== ribose-phosphate diphosphokinase (EC 2.7.6.1) (Phosphoribosyl pyrophosphate synthase) (BT_0748), Bacteroides thetaiotaomicron ==

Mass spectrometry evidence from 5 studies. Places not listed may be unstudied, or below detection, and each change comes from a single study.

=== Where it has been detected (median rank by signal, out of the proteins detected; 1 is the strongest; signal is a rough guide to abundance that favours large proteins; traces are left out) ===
* cultured cells (Bacteroides thetaiotaomicron with Agathobacter rectalis)	rank 160 of 2000 (1 study)
* cultured cells	rank 240 of 1900 (4 studies, 160 to 310)

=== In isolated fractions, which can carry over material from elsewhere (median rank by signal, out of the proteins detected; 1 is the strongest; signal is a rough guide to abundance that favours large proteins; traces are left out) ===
* cultured cells, membranes	rank 600 of 3200 (1 study)

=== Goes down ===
* egg-white protein vs glucose as sole carbon source — Bacteroides thetaiotaomicron VPI-5482 cultures in minimal medium — 1.8× (n=3)
* mucin vs glucose as sole carbon source — Bacteroides thetaiotaomicron VPI-5482 cultures in minimal medium — 1.6× (n=3)